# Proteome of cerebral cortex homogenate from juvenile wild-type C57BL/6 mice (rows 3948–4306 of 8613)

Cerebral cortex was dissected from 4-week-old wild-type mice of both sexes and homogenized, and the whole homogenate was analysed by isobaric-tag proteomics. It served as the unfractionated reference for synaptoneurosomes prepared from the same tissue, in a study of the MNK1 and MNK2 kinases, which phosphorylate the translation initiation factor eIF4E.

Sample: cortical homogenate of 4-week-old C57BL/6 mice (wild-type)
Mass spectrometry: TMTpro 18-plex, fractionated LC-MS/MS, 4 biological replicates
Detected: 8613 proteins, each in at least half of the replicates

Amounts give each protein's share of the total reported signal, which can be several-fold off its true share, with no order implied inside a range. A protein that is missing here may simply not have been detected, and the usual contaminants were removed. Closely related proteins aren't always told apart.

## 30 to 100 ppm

| Gene | Accession |
| --- | --- |
| 2410004B18Rik | Q9CWU4 |
| Aamp | J3QN89 |
| Abhd4 | Q8VD66 |
| Abtb3 | Q6GQW0 |
| Acp1 | Q9D358 |
| Acp2 | P24638 |
| Acp6 | Q8BP40 |
| Adprs | Q8CG72 |
| Aida | Q8C4Q6 |
| Akap6 | E9Q9K8 |
| Aktip | Q64362 |
| Alg5 | Q9DB25 |
| Amfr | Q9R049 |
| Anapc4 | Q91W96 |
| Anapc7 | Q9WVM3 |
| Ankrd29 | D3YTU5 |
| Ankrd34a | B2RW11 |
| Anks1a | P59672 |
| Ap1s1 | P61967 |
| Arap1 | Q4LDD4 |
| Arf4 | P61750 |
| Arid2 | E9Q7E2 |
| Arl6 | O88848 |
| Armc10 | Q9D0L7 |
| Arpc1b | Q9WV32 |
| Arpp21 | Q9DCB4 |
| Atp5f1d | Q9D3D9 |
| AW551984 | Q8BGF0 |
| Bag3 | Q9JLV1 |
| Bbs1 | Q3V3N7 |
| Bcap29 | Q61334 |
| Becn1 | O88597 |
| Bicd2 | Q921C5 |
| Borcs5 | Q9D920 |
| Brap | Q99MP8 |
| C9orf72 | Q6DFW0 |
| Capn7 | Q9R1S8 |
| Carhsp1 | Q9CR86 |
| Casp3 | P70677 |
| Cbr4 | Q91VT4 |
| Cc2d1b | Q8BRN9 |
| Ccdc50 | Q810U5 |
| Ccdc51 | Q3URS9 |
| Ccdc90b | Q8C3X2 |
| Cd2ap | Q9JLQ0 |
| Cd34 | Q64314 |
| Cdc73 | Q8JZM7 |
| Cdh6 | P97326 |
| Cdk18 | Q04899 |
| Cdkn1b | P46414 |
| Cdkn2aip | Q8BI72 |
| Cemip2 | Q5FWI3 |
| Cfap418 | Q3UJP5 |
| Cirbp | P60824 |
| Clcc1 | Q99LI2 |
| Clcn4 | Q61418 |
| Clvs2 | Q8BG92 |
| Cnot7 | Q60809 |
| Cnot9 | Q9JKY0 |
| Cnpy2 | Q9QXT0 |
| Cog5 | Q8C0L8 |
| Cog7 | Q3UM29 |
| Commd9 | Q8K2Q0 |
| Comtd1 | Q8BIG7 |
| Cops7b | Q8BV13 |
| Cpne9 | Q1RLL3 |
| Cpped1 | Q8BFS6 |
| Cryzl2 | Q3UNZ8 |
| Csk | P41241 |
| Csnk1e | Q9JMK2 |
| Cstf2t | Q8C7E9 |
| Ctc1 | Q5SUQ9 |
| Ctdp1 | Q7TSG2 |
| Cttnbp2nl | Q99LJ0 |
| Cuta | Q9CQ89 |
| Dctn5 | Q9QZB9 |
| Ddi2 | A2ADY9 |
| Ddx50 | Q99MJ9 |
| Dennd4c | A6H8H2 |
| Des | P31001 |
| Dhdh | Q9DBB8 |
| Dido1 | Q8C9B9 |
| Dixdc1 | Q80Y83 |
| Dlg5 | E9Q9R9 |
| Dnajc2 | P54103 |
| Dop1a | Q8BL99 |
| Ecsit | Q9QZH6 |
| Edf1 | Q9JMG1 |
| Edil3 | O35474 |
| Ehd2 | Q8BH64 |
| Eif2b2 | Q99LD9 |
| Eif6 | O55135 |
| Emc2 | Q9CRD2 |
| Emc3 | Q99KI3 |
| Emc8 | O70378 |
| Erap1 | Q9EQH2 |
| Ercc4 | Q9QZD4 |
| Ergic3 | Q9CQE7 |
| Erlin1 | Q91X78 |
| Ermp1 | Q3UVK0 |
| Etnk1 | Q9D4V0 |
| Evi5 | E9PWR7 |
| Exd2 | Q8VEG4 |
| F3 | P20352 |
| Fah | P35505 |
| Faim | Q9WUD8 |
| Fam120b | Q6RI63 |
| Fam3c | Q91VU0 |
| Fam98c | E9PYD1 |
| Fars2 | Q99M01 |
| Fbll1 | Q80WS3 |
| Fbxw11/Btrc | Q5SRY7 |
| Fcho2 | Q3UQN2 |
| Fer | P70451 |
| Ferry3 | Q91YN0 |
| Fez1 | Q8K0X8 |
| Flrt2 | Q8BLU0 |
| Flrt3 | Q8BGT1 |
| Frmd8 | Q3UFK8 |
| Gale | Q8R059 |
| Galnt17 | Q7TT15 |
| Gamt | O35969 |
| Gas2l1 | Q8JZP9 |
| Gfer | P56213 |
| Gid8 | Q9D7M1 |
| Gigyf1 | Q99MR1 |
| Gnai3 | Q9DC51 |
| Gne | Q91WG8 |
| Golga7 | Q91W53 |
| Gosr1 | O88630 |
| Gpr37l1 | Q99JG2 |
| Gprc5b | Q923Z0 |
| Gramd4 | Q8CB44 |
| Grik5 | Q61626 |
| Grip2 | G3XA20 |
| Grm8 | Q05BD6 |
| Grsf1 | Q8C5Q4 |
| Gtf3c5 | Q8R2T8 |
| Guf1 | Q8C3X4 |
| H2ax | P27661 |
| Hdhd3 | Q9CYW4 |
| Hexa | P29416 |
| Homer3 | Q99JP6 |
| Ift140 | E9PY46 |
| Ikbkb | O88351 |
| Ist1 | Q9CX00 |
| Itfg1 | Q99KW9 |
| Itm2b | O89051 |
| Jph1 | Q9ET80 |
| Jph4 | Q80WT0 |
| Kcnip2 | Q9JJ69 |
| Kcnj3 | P63250 |
| Kcnq5 | Q9JK45 |
| Kctd4 | Q9D7X1 |
| Kdm1a | Q6ZQ88 |
| Klc4 | Q9DBS5 |
| Klhl22 | Q99JN2 |
| Ksr2 | Q3UVC0 |
| Kyat1 | Q8BTY1 |
| Lamtor1 | Q9CQ22 |
| Lrfn1 | Q2WF71 |
| Lrrc49 | Q91YK0 |
| Lrrc8b | Q5DU41 |
| Lrrk2 | Q5S006 |
| Lrrtm3 | Q8BZ81 |
| Lsm2 | O35900 |
| Lss | Q8BLN5 |
| Lypla1 | P97823 |
| Man2b1 | O09159 |
| Map3k7 | Q62073 |
| Map4k3 | Q99JP0 |
| Mast4 | Q811L6 |
| Mbnl2 | Q8C181 |
| Mcam | Q8R2Y2 |
| Mettl13 | Q91YR5 |
| Mfge8 | P21956 |
| Mien1 | Q9CQ86 |
| Miga2 | Q8BK03 |
| Mindy2 | Q6PDI6 |
| Mkrn2 | Q9ERV1 |
| Mlst8 | Q9DCJ1 |
| Mmp17 | Q9R0S3 |
| Mrpl17 | Q9D8P4 |
| Mrpl2 | Q9D773 |
| Mrpl24 | Q9CQ06 |
| Mrpl3 | Q99N95 |
| Mrpl45 | Q9D0Q7 |
| Mrpl46 | Q9EQI8 |
| Mrps34 | Q9JIK9 |
| Mt1 | P02802 |
| Mtco1 | P00397 |
| Mtif2 | Q91YJ5 |
| Mtpap | Q9D0D3 |
| Mvk | Q9R008 |
| Myorg | Q69ZQ1 |
| N4bp1 | Q6A037 |
| Nanp | Q9CPT3 |
| Ndufaf4 | Q9D1H6 |
| Ndufb4 | Q9CQC7 |
| Nenf | Q9CQ45 |
| Neto1 | Q8R4I7 |
| Nlgn1 | Q99K10 |
| Nme7 | Q9QXL8 |
| Nos1ap | Q9D3A8 |
| Nqo1 | Q64669 |
| Nr2f1 | Q60632 |
| Nt5c3b | Q3UFY7 |
| Ntng1 | Q8R4G0 |
| Ntng2 | Q8R4F1 |
| Nucb2 | P81117 |
| Nup50 | Q9JIH2 |
| Nup62 | Q63850 |
| Ociad2 | Q9D8W7 |
| Odr4 | Q4PJX1 |
| Ogfrl1 | Q8VE52 |
| Olfm2 | Q8BM13 |
| Osbpl10 | S4R1M9 |
| Osbpl3 | Q9DBS9 |
| Otud4 | B2RRE7 |
| Oxsm | Q9D404 |
| P4ha1 | Q60715 |
| Pars2 | Q8CFI5 |
| Pdcd4 | Q61823 |
| Penk | P22005 |
| Phlpp1 | Q8CHE4 |
| Pik3c2a | Q61194 |
| Pisd | Q8BSF4 |
| Plekhg5 | Q66T02 |
| Plekhm2 | Q80TQ5 |
| Poglut1 | Q8BYB9 |
| Pogz | Q8BZH4 |
| Polr2h | Q923G2 |
| Pom121 | Q8K3Z9 |
| Ppcs | Q8VDG5 |
| Ppig | A2AR02 |
| Prelid3a | Q8VE85 |
| Prickle1 | Q3U5C7 |
| Prkab2 | Q6PAM0 |
| Prkag1 | O54950 |
| Prkcq | Q02111 |
| Prkg1 | P0C605 |
| Prrc1 | Q3UPH1 |
| Psmg1 | Q9JK23 |
| Ptpn4 | Q9WU22 |
| Rabep2 | Q91WG2 |
| Ralgps1 | A2AR50 |
| Rbbp7 | Q60973 |
| Rbm22 | Q8BHS3 |
| Reep1 | Q8BGH4 |
| Rem2 | Q8VEL9 |
| Rfk | Q8CFV9 |
| Rgs7bp | Q8BQP9 |
| Rimoc1 | Q8BR90 |
| Rmnd5a | Q80YQ8 |
| Rnf112 | Q96DY5 |
| Rnf25 | Q9QZR0 |
| Rp2 | Q9EPK2 |
| Rps27 | Q6ZWU9 |
| Rps28 | P62858 |
| Rtn4r | Q99PI8 |
| Rufy1 | Q8BIJ7 |
| S100a1 | P56565 |
| S100a13 | P97352 |
| Samd4b | Q80XS6 |
| Sbno1 | Q689Z5 |
| Scarb2 | O35114 |
| Scfd2 | Q8BTY8 |
| Scn1b | P97952 |
| Sdhc | Q9CZB0 |
| Sdr39u1 | Q5M8N4 |
| Sec11c | Q9D8V7 |
| Sec24d | Q6NXL1 |
| Serpinb8 | O08800 |
| Serpinb9 | O08797 |
| Shoc2 | O88520 |
| Sidt1 | Q6AXF6 |
| Slc25a15 | Q9WVD5 |
| Slc25a31 | Q3V132 |
| Slc25a40 | Q8BGP6 |
| Slc25a42 | Q8R0Y8 |
| Slc30a1 | Q60738 |
| Slc33a1 | Q99J27 |
| Slc39a12 | Q5FWH7 |
| Slc39a6 | Q8C145 |
| Slc6a9 | P28571 |
| Slc7a2 | P18581 |
| Slc8a3 | S4R2P9 |
| Slc9a7 | Q8BLV3 |
| Slitrk2 | Q810C0 |
| Smarcb1 | Q9Z0H3 |
| Smarce1 | O54941 |
| Smg8 | Q8VE18 |
| Smpd1 | Q04519 |
| Sncg | Q9Z0F7 |
| Snrpa1 | P57784 |
| Snrpf | P62307 |
| Sntb2 | Q61235 |
| Snx16 | Q8C080 |
| Snx19 | Q6P4T1 |
| Spats2l | Q91WJ7 |
| Spock1 | Q62288 |
| Sqstm1 | Q64337 |
| Srp14 | P16254 |
| Srsf3 | P84104 |
| Srsf6 | Q3TWW8 |
| Ston2 | Q8BZ60 |
| Strada | Q3UUJ4 |
| Stum | Q0VBF8 |
| Stx6 | Q9JKK1 |
| Sun2 | Q8BJS4 |
| Syngr1 | O55100 |
| Syvn1 | Q9DBY1 |
| Szrd1 | Q6NXN1 |
| Tbc1d10a | P58802 |
| Tbc1d7 | Q9D0K0 |
| Tceal3 | Q8R0A5 |
| Tdg | P56581 |
| Tdrd3 | Q91W18 |
| Tesc | Q9JKL5 |
| Tex264 | E9Q137 |
| Tfip11 | Q9ERA6 |
| Thoc5 | Q8BKT7 |
| Thumpd3 | P97770 |
| Timm8a1 | Q9WVA2 |
| Tle4 | Q62441 |
| Tmed7 | E9Q7G1 |
| Tmem43 | Q9DBS1 |
| Tmem94 | Q7TSH8 |
| Tmf1 | B9EKI3 |
| Tnks2 | Q3UES3 |
| Tor1aip1 | Q921T2 |
| Tpm2 | P58774 |
| Tra2a | Q6PFR5 |
| Tstd3 | Q9D0B5 |
| Ttc9 | Q3V038 |
| Ttyh3 | Q6P5F7 |
| Tubb6 | Q922F4 |
| Tubgcp6 | G5E8P0 |
| Tusc3 | Q8BTV1 |
| Tut7 | Q5BLK4 |
| Ube2e2 | Q91W82 |
| Ube2q1 | Q7TSS2 |
| Ube2v2 | Q9D2M8 |
| Ube3b | Q9ES34 |
| Ublcp1 | Q8BGR9 |
| Ubr5 | Q80TP3 |
| Uevld | Q3U1V6 |
| Ufm1 | P61961 |
| Ugt8 | Q64676 |
| Unc79 | Q0KK59 |
| Uros | P51163 |
| Vamp1 | Q62442 |
| Vps25 | Q9CQ80 |
| Vps37c | Q8R105 |
| Wdr41 | Q3UDP0 |
| Wdr6 | Q99ME2 |
| Wwox | Q91WL8 |
| Znf598 | Q80YR4 |
| Zswim8 | Q3UHH1 |